Probable amidotransferase (PA1742), Pseudomonas aeruginosa [Q9I2Z5]

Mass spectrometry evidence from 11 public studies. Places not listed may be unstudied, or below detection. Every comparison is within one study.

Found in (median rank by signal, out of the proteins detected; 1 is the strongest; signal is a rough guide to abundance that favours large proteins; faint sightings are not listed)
cultured cells (Pseudomonas aeruginosa with Pseudomonas phage phiKZ)  rank 650 of 3300 (1 study)
cultured cells  rank 830 of 2800 (9 studies, middle half 720 to 1100)
intracellular in epithelial cells (Pseudomonas aeruginosa with Homo sapiens)  rank 2800 of 4200 (1 study)

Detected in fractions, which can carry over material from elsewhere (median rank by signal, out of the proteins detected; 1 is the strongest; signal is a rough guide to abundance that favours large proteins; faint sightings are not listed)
cultured cells, soluble fraction  rank 600 of 2200 (1 study)

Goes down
Pseudomonas aeruginosa clinical isolate LESB58 grown in cation-adjusted Mueller-Hinton broth | piperacillin (4 h) vs untreated 4 h control | 1.5x (n=4)

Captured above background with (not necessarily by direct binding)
probe-labelled, biotin-enriched proteins from Pseudomonas aeruginosa PAO1 cells | heme probe IW02 vs DMSO | 2.8x (n=4)
probe-labelled, biotin-enriched proteins from Pseudomonas aeruginosa PAO1 cells | heme probe IW28 vs DMSO | 2.2x (n=4)